**CCDC90B, Uncharacterized protein in Gallus gallus [A0A1D5PP61]**

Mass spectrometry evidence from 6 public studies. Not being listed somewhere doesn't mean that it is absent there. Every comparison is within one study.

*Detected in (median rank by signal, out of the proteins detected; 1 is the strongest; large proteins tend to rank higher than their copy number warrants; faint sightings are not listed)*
- DT40 cells	#1300 of 6100 (1 study)
- brain	#1800 of 6300 (1 study)
- embryonic fibroblasts	#1400 of 2300 (1 study)
- chondrogenic micromass culture	#2500 of 5900 (1 study)
- midbrain	#3600 of 5800 (1 study)

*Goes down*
- day 15 vs day 1 of chondrogenic culture [chondrogenic micromass cultures from chicken embryonic limb bud chondroprogenitor cells]: 5.3x (n=3)

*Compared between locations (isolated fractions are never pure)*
- migrasomes (trypsin) vs cell body [Gallus gallus embryo cells]: 2.2x higher (n=2)